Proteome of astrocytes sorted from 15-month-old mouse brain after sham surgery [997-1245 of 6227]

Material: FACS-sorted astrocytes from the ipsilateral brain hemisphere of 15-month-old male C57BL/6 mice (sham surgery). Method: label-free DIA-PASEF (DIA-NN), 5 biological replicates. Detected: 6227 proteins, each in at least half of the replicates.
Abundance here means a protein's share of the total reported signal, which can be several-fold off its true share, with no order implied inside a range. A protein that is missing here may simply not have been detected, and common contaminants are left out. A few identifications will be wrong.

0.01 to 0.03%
4931406C07Rik (RIKEN cDNA 4931406C07 gene)
Abcb1a (ATP-dependent translocase ABCB1)
Abhd11 (sn-1-specific diacylglycerol lipase ABHD11)
Abhd6 (Monoacylglycerol lipase ABHD6)
Abi1 (Abl interactor 1)
Abr (Active breakpoint cluster region-related protein)
Aco1 (Cytoplasmic aconitate hydratase)
Acp6 (Lysophosphatidic acid phosphatase type 6)
Actr1b (Beta-centractin)
Adhfe1 (Hydroxyacid-oxoacid transhydrogenase, mitochondrial)
Adss1 (Adenylosuccinate synthetase isozyme 1)
Ahnak (AHNAK nucleoprotein)
Akr1b10 (aldose reductase)
Akr1b7 (Aldo-keto reductase family 1 member B7)
Alcam (CD166 antigen)
Aldh3a2 (Aldehyde dehydrogenase family 3 member A2)
Amt (Aminomethyltransferase, mitochondrial)
Anxa7 (Annexin A7)
Ap2a1 (AP-2 complex subunit alpha-1)
Ap2a2 (AP-2 complex subunit alpha-2)
Ap2m1 (AP-2 complex subunit mu)
Appl2 (DCC-interacting protein 13-beta)
Arl3 (ADP-ribosylation factor-like protein 3)
Arpc1a (Actin-related protein 2/3 complex subunit 1A)
Arrb1 (Beta-arrestin-1)
As3mt (Arsenite methyltransferase)
Aspa (Aspartoacylase)
Atic (Bifunctional purine biosynthesis protein ATIC)
Atp2b1 (Plasma membrane calcium-transporting ATPase 1)
Atp6v0a1 (V-type proton ATPase 116 kDa subunit a 1)
Atp6v1f (V-type proton ATPase subunit F)
Atp6v1g1 (V-type proton ATPase subunit G 1)
Atp6v1h (V-type proton ATPase subunit H)
Baalc (Brain and acute leukemia cytoplasmic protein)
Bcap31 (B-cell receptor-associated protein 31)
Bcat2 (Branched-chain-amino-acid aminotransferase, mitochondrial)
Bpnt1 (3'(2'),5'-bisphosphate nucleotidase 1)
Bsg (Basigin)
Btf3l4 (Transcription factor BTF3 homolog 4)
Camk2g (Calcium/calmodulin-dependent protein kinase type II subunit gamma)
Carhsp1 (Calcium-regulated heat stable protein 1)
Cct4 (T-complex protein 1 subunit delta)
Cct5 (T-complex protein 1 subunit epsilon)
Cct7 (T-complex protein 1 subunit eta)
Cdh2 (Cadherin-2)
Chpt1 (Cholinephosphotransferase 1)
Cluh (Clustered mitochondria protein homolog)
Cmc1 (COX assembly mitochondrial protein homolog)
Cox7b (Cytochrome c oxidase subunit 7B, mitochondrial)
Cpsf1 (Cleavage and polyadenylation specificity factor subunit 1)
Cpt1a (Carnitine O-palmitoyltransferase 1, liver isoform)
Crk (Adapter molecule crk)
Crkl (Crk-like protein)
Crmp1 (Dihydropyrimidinase-related protein 1)
Cyp2d22 (Cytochrome P450)
Dars1 (Aspartate--tRNA ligase, cytoplasmic)
Dbnl (Drebrin-like protein)
Ddx1 (ATP-dependent RNA helicase DDX1)
Dguok (Deoxyguanosine kinase, mitochondrial)
Diablo (Diablo IAP-binding mitochondrial protein)
Dnaja1 (DnaJ homolog subfamily A member 1)
Dnajc5 (DnaJ homolog subfamily C member 5)
Dync1h1 (Cytoplasmic dynein 1 heavy chain 1)
Ebp (3-beta-hydroxysteroid-Delta(8),Delta(7)-isomerase)
Eif4a1 (Eukaryotic initiation factor 4A-I)
Eloc (Elongin-C)
Emc2 (ER membrane protein complex subunit 2)
Eny2 (Transcription and mRNA export factor ENY2)
Epb41l3 (Band 4.1-like protein 3)
Eps15 (Epidermal growth factor receptor substrate 15)
Ermp1 (Endoplasmic reticulum metallopeptidase 1)
Erp44 (Endoplasmic reticulum resident protein 44)
Esd (S-formylglutathione hydrolase)
Ethe1 (Persulfide dioxygenase ETHE1, mitochondrial)
Fads2 (Acyl-CoA 6-desaturase)
Fam136a (Protein FAM136A)
Fam177a1 (Protein FAM177A1)
Fam98b (Protein FAM98B)
Fdps (Farnesyl pyrophosphate synthase)
Fermt2 (Fermitin family homolog 2)
Flnb (Filamin-B)
Fscn1 (Fascin)
G3bp1 (Ras GTPase-activating protein-binding protein 1)
Gcdh (Glutaryl-CoA dehydrogenase, mitochondrial)
Gclm (Glutamate--cysteine ligase regulatory subunit)
Gldc (Glycine dehydrogenase (decarboxylating), mitochondrial)
Glrx3 (Glutaredoxin-3)
Gm2a (Ganglioside GM2 activator)
Gm56451 (Predicted gene, 56451)
Gng2 (Guanine nucleotide-binding protein G(I)/G(S)/G(O) subunit gamma-2)
Gpt (Alanine aminotransferase 1)
Grhpr (Glyoxylate reductase/hydroxypyruvate reductase)
Grpel1 (GrpE protein homolog 1, mitochondrial)
Gstz1 (Maleylacetoacetate isomerase)
Gys1 (Glycogen [starch] synthase, muscle)
Hars2 (Histidine--tRNA ligase, mitochondrial)
Hdhd5 (Haloacid dehalogenase-like hydrolase domain-containing 5)
Hmgcs2 (Hydroxymethylglutaryl-CoA synthase, mitochondrial)
Hnmt (Histamine N-methyltransferase)
Hpcal1 (Hippocalcin-like protein 1)
Hsd17b10 (3-hydroxyacyl-CoA dehydrogenase type-2)
Hspa13 (Heat shock 70 kDa protein 13)
Hspa4 (Heat shock 70 kDa protein 4)
Hspa4l (Heat shock 70 kDa protein 4L)
Htra2 (Serine protease HTRA2, mitochondrial)
Iars2 (Isoleucine--tRNA ligase, mitochondrial)
Ide (Insulin-degrading enzyme)
Ilf3 (Interleukin enhancer-binding factor 3)
Iqgap1 (Ras GTPase-activating-like protein IQGAP1)
Itgb1 (Integrin beta-1)
Kbtbd11 (Kelch repeat and BTB domain-containing protein 11)
Krt18 (Keratin, type I cytoskeletal 18)
Lgalsl (Galectin-related protein)
Lig3 (DNA ligase 3)
Llgl1 (Lethal(2) giant larvae protein homolog 1)
Lrpprc (Leucine-rich PPR motif-containing protein, mitochondrial)
Lrrc59 (Leucine-rich repeat-containing protein 59)
Lsm3 (U6 snRNA-associated Sm-like protein LSm3)
Luc7l2 (Putative RNA-binding protein Luc7-like 2)
Lyrm7 (Complex III assembly factor LYRM7)
Magi1 (Membrane-associated guanylate kinase, WW and PDZ domain-containing protein 1)
Mapre3 (Microtubule-associated protein RP/EB family member 3)
Mecp2 (Methyl-CpG-binding protein 2)
Mfge8 (Lactadherin)
Mien1 (Migration and invasion enhancer 1)
Mlf2 (Myeloid leukemia factor 2)
Mtx2 (Metaxin-2)
Myh14 (Myosin-14)
Myo6 (Unconventional myosin-VI)
Myorg (Myogenesis-regulating glycosidase)
Nap1l5 (Nucleosome assembly protein 1-like 5)
Ncam1 (Neural cell adhesion molecule 1)
Nck1 (SH2/SH3 adapter protein Nck1)
Ndrg1 (Protein NDRG1)
Ndufaf2 (NADH dehydrogenase [ubiquinone] 1 alpha subcomplex assembly factor 2)
Nfasc (Neurofascin)
Nfs1 (Cysteine desulfurase)
Nid1 (Nidogen-1)
Nit2 (Omega-amidase NIT2)
Nr2c2 (Nuclear receptor subfamily 2 group C member 2)
Nup62 (Nuclear pore glycoprotein p62)
Nup93 (Nuclear pore complex protein Nup93)
Ociad1 (OCIA domain-containing protein 1)
Odf2 (Outer dense fiber protein 2)
P4ha1 (Prolyl 4-hydroxylase subunit alpha-1)
Pacsin1 (Protein kinase C and casein kinase substrate in neurons protein 1)
Paf1 (RNA polymerase II-associated factor 1 homolog)
Pafah1b1 (Platelet-activating factor acetylhydrolase IB subunit beta)
Pcyox1 (Prenylcysteine oxidase 1)
Pfdn2 (Prefoldin subunit 2)
Pgd (6-phosphogluconate dehydrogenase, decarboxylating)
Pgls (6-phosphogluconolactonase)
Pgp (Glycerol-3-phosphate phosphatase)
Pin1 (Peptidyl-prolyl cis-trans isomerase NIMA-interacting 1)
Plcd4 (1-phosphatidylinositol 4,5-bisphosphate phosphodiesterase delta-4)
Plxnb1 (Plexin-B1)
Pnp (Purine nucleoside phosphorylase)
Ppid (Peptidyl-prolyl cis-trans isomerase D)
Ppp1ca (Serine/threonine-protein phosphatase PP1-alpha catalytic subunit)
Ppp2ca (Serine/threonine-protein phosphatase 2A catalytic subunit alpha isoform)
Ppp5c (Serine/threonine-protein phosphatase 5)
Psma2 (Proteasome subunit alpha type-2)
Psmb2 (Proteasome subunit beta type-2)
Psmb3 (Proteasome subunit beta type-3)
Psmb7 (Proteasome subunit beta type-7)
Psmd1 (26S proteasome non-ATPase regulatory subunit 1)
Psmd2 (26S proteasome non-ATPase regulatory subunit 2)
Psmd8 (26S proteasome non-ATPase regulatory subunit 8)
Psph (Phosphoserine phosphatase)
Ptges3 (Prostaglandin E synthase 3)
Puf60 (Poly(U)-binding-splicing factor PUF60)
Purb (Transcriptional regulator protein Pur-beta)
Q8C3W1 (Uncharacterized protein C1orf198 homolog)
Rab35 (Ras-related protein Rab-35)
Rab4b (Ras-related protein Rab-4B)
Rad23a (UV excision repair protein RAD23 homolog A)
Rbbp9 (Serine hydrolase RBBP9)
Rbm14 (RNA-binding protein 14)
Rbm3 (RNA-binding protein 3)
Rexo2 (Oligoribonuclease, mitochondrial)
Rpl14 (Large ribosomal subunit protein eL14)
Rpl18a (Large ribosomal subunit protein eL20)
Rpl22 (Large ribosomal subunit protein eL22)
Rpl23 (Large ribosomal subunit protein uL14)
Rpl27 (Large ribosomal subunit protein eL27)
Rpl30 (Large ribosomal subunit protein eL30)
Rpl35a (Large ribosomal subunit protein eL33)
Rpl38 (Large ribosomal subunit protein eL38)
Rpl7 (Large ribosomal subunit protein uL30)
Rpl7a (Large ribosomal subunit protein eL8)
Rps16 (Small ribosomal subunit protein uS9)
Rps18 (Small ribosomal subunit protein uS13)
Rps21 (Small ribosomal subunit protein eS21)
Rps4x (Small ribosomal subunit protein eS4)
Rps6 (Small ribosomal subunit protein eS6)
Rps8 (Small ribosomal subunit protein eS8)
Rps9 (Small ribosomal subunit protein uS4)
Rrbp1 (Ribosome-binding protein 1)
Rtn4 (Reticulon-4)
S100a16 (Protein S100-A16)
Samm50 (Sorting and assembly machinery component 50 homolog)
Sap18 (Histone deacetylase complex subunit SAP18)
Sars1 (Serine--tRNA ligase, cytoplasmic)
Sccpdh (Saccharopine dehydrogenase-like oxidoreductase)
Sec13 (Protein SEC13 homolog)
Sec16a (Protein transport protein Sec16A)
Seh1l (Nucleoporin SEH1)
Septin6 (Septin-6)
Septin9 (Septin-9)
Serbp1 (SERPINE1 mRNA-binding protein 1)
Serpinb6 (Serpin B6)
Serpine2 (Glia-derived nexin)
Set (Protein SET)
Sf3b1 (Splicing factor 3B subunit 1)
Sgta (Small glutamine-rich tetratricopeptide repeat-containing protein alpha)
Sh3bgrl (Adapter Sh3bgrl)
Sirpa (Tyrosine-protein phosphatase non-receptor type substrate 1)
Slc1a4 (Neutral amino acid transporter A)
Slc25a1 (Tricarboxylate transport protein, mitochondrial)
Slc25a11 (Mitochondrial 2-oxoglutarate/malate carrier protein)
Slc38a3 (Sodium-coupled neutral amino acid transporter 3)
Slc6a9 (Sodium- and chloride-dependent glycine transporter 1)
Smc3 (Structural maintenance of chromosomes protein 3)
Snap25 (Synaptosomal-associated protein 25)
Snap91 (Clathrin coat assembly protein AP180)
Snrpf (Small nuclear ribonucleoprotein F)
Snx1 (Sorting nexin-1)
Sorcs2 (VPS10 domain-containing receptor SorCS2)
Srcin1 (SRC kinase signaling inhibitor 1)
Srm (Spermidine synthase)
Srrm2 (Serine/arginine repetitive matrix protein 2)
Srrt (Serrate RNA effector molecule homolog)
Sub1 (Activated RNA polymerase II transcriptional coactivator p15)
Syn2 (Synapsin-2)
Tmed2 (Transmembrane emp24 domain-containing protein 2)
Tmx4 (Thioredoxin-related transmembrane protein 4)
Tnpo1 (Transportin-1)
Tollip (Toll-interacting protein)
Tomm6 (Mitochondrial import receptor subunit TOM6 homolog)
Tpt1 (Translationally-controlled tumor protein)
Txn2 (Thioredoxin, mitochondrial)
Ube2d2b (Ubiquitin-conjugating enzyme E2 D2B)
Ube2l3 (Ubiquitin-conjugating enzyme E2 L3)
Ubqln1 (Ubiquilin-1)
Uggt1 (UDP-glucose:glycoprotein glucosyltransferase 1)
Vma21 (Vacuolar ATPase assembly integral membrane protein Vma21)
Vps35 (Vacuolar protein sorting-associated protein 35)
Wars1 (Tryptophan--tRNA ligase, cytoplasmic)
Ywhah (14-3-3 protein eta)